**TG 15:0_16:0_18:1**

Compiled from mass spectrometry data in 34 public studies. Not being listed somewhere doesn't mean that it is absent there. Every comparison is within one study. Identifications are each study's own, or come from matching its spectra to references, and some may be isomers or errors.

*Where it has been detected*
  liver (Mus musculus)	5 studies
  blood plasma (Mus musculus)	3 studies
  blood plasma (Homo sapiens)	2 studies
  ear skin (Mus musculus)	2 studies
  blood serum (Mus musculus)	2 studies
  right ventricle (Ovis aries)	2 studies
  17CM98 cells (Canis lupus familiaris)	1 study
  Abram cells (Canis lupus familiaris)	1 study
  Angus cells (Canis lupus familiaris)	1 study
  Bliley cells (Canis lupus familiaris)	1 study
  C2 cells (Canis lupus familiaris)	1 study
  CML10C2 cells (Canis lupus familiaris)	1 study
  CML6M cells (Canis lupus familiaris)	1 study
  CMT12 cells (Canis lupus familiaris)	1 study
  CMT27 cells (Canis lupus familiaris)	1 study
  CTAC cells (Canis lupus familiaris)	1 study
  Cindy-HSA cells (Canis lupus familiaris)	1 study
  D17 cells (Canis lupus familiaris)	1 study
  DH82 cells (Canis lupus familiaris)	1 study
  Den-HSA cells (Canis lupus familiaris)	1 study
  Gracie cells (Canis lupus familiaris)	1 study
  HMPOS cells (Canis lupus familiaris)	1 study
  Jones cells (Canis lupus familiaris)	1 study
  Kinsey cells (Canis lupus familiaris)	1 study
  McKinley cells (Canis lupus familiaris)	1 study
  Moresco cells (Canis lupus familiaris)	1 study
  Nike cells (Canis lupus familiaris)	1 study
  OS24 cells (Canis lupus familiaris)	1 study
  OSA8 cells (Canis lupus familiaris)	1 study
  PARKS cells (Canis lupus familiaris)	1 study
  SB cells (Canis lupus familiaris)	1 study
  STSA-1 cells (Canis lupus familiaris)	1 study
  Tyler1 cells (Canis lupus familiaris)	1 study
  Tyler2 cells (Canis lupus familiaris)	1 study
  Yamane cells (Canis lupus familiaris)	1 study
  skeletal muscle (Danio rerio)	1 study
  head (Drosophila melanogaster)	1 study
  whole body (Haemonchus contortus)	1 study
  HEK293 cells (Homo sapiens)	1 study
  dried blood spots (Homo sapiens)	1 study
  blood serum (Homo sapiens)	1 study
  dedifferentiated liposarcoma cells (Homo sapiens)	1 study
  bone (Homo sapiens)	1 study
  MIA PaCa-2 cells (Homo sapiens)	1 study
  PANC-1 cells (Homo sapiens)	1 study
  blood (Homo sapiens)	1 study
  Hep3B cells (Homo sapiens)	1 study
  dorsolateral prefrontal cortex (Homo sapiens)	1 study
  white adipose tissue (Homo sapiens)	1 study
  adrenal gland (Mus musculus)	1 study
  brown adipose tissue (Mus musculus)	1 study
  kidney (Mus musculus)	1 study
  skeletal muscle (Mus musculus)	1 study
  small intestine (Mus musculus)	1 study
  testis (Mus musculus)	1 study
  white adipose tissue (Mus musculus)	1 study
  heart (Mus musculus)	1 study
  adipose tissue (Mus musculus)	1 study
  inguinal adipose tissue (Mus musculus)	1 study
  perigonadal adipose tissue (Mus musculus)	1 study
  lung (Mus musculus)	1 study
  bone marrow myeloid cells (Mus musculus)	1 study
  liver tumor (Mus musculus)	1 study
  pancreatic tumor cancer cells (Mus musculus)	1 study
  bone marrow-derived macrophages (Mus musculus)	1 study
  perigonadal white adipose tissue (Mus musculus)	1 study
  brain (Mus musculus)	1 study

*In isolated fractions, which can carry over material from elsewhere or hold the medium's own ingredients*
  endothelial cells, extracellular vesicles (Mus musculus)	1 study
  skeletal muscle, mitochondria (Mus musculus)	1 study

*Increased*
  blood plasma of adult human donors; Alport syndrome vs healthy control: 1.7-fold (n=20)
  blood plasma of adult human donors; diabetic kidney disease vs healthy control: 1.9-fold (n=15)
  serum from older men; diabetes vs non-diabetic controls: 2.6-fold (n=5)
  serum of adult male C57BL/6 mice; high-fat diet vs chow diet, both with plain water: 1.6-fold (n=11)
  bone marrow-derived macrophages from mice; LPS plus IFNγ vs untreated: 12-fold (n=4)
  dried blood spots from older men; diabetes vs non-diabetic controls: 3.3-fold (n=5)

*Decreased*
  serum of adult mice; whole-body Gclc knockout vs wild type, both tamoxifen-treated: 11-fold (n=4)
  ear skin of mice at 10 weeks of age; Spade vs wild type at 10 weeks: 5.3-fold (n=3)